## Homo sapiens WD repeat-containing protein 38 (WDR38)

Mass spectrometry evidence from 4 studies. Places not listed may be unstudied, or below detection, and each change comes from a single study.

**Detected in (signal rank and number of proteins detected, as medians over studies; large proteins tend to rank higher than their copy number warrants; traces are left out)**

sperm [rank 4100 of 6800 (2 studies, 2900 to 5400)]

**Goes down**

formalin-fixed paraffin-embedded testis biopsies from men with azoospermia | Sertoli cell only syndrome vs obstructive azoospermia with normal spermatogenesis | 1.9x (n=9)

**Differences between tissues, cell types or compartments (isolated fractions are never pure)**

laser-microdissected epithelial cells from human fallopian tube lesions and high-grade serous carcinoma | FOXJ1-positive vs FOXJ1-negative epithelium | 3.6x higher (n=25)